**Calmodulin 1 (CALM1) in Equus caballus**

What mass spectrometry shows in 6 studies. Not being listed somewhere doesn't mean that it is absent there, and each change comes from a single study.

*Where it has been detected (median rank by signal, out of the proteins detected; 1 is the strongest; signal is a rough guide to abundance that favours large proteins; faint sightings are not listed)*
• myofibroblasts: no. 92 of 3200 (1 study)
• superficial digital flexor tendon: no. 120 of 4600 (1 study)
• deep digital flexor tendon: no. 120 of 3900 (1 study)
• common digital extensor tendon: no. 130 of 3800 (1 study)
• right atrium: no. 140 of 3000 (1 study)
• left atrium: no. 170 of 3100 (1 study)
• left ventricle: no. 220 of 2700 (1 study)
• sperm: no. 71 of 180 (1 study)
• articular cartilage: no. 300 of 3000 (1 study)

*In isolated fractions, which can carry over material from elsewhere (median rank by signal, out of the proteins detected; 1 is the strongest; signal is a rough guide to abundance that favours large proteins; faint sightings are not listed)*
• blood plasma, depleted of abundant proteins: no. 240 of 930 (1 study)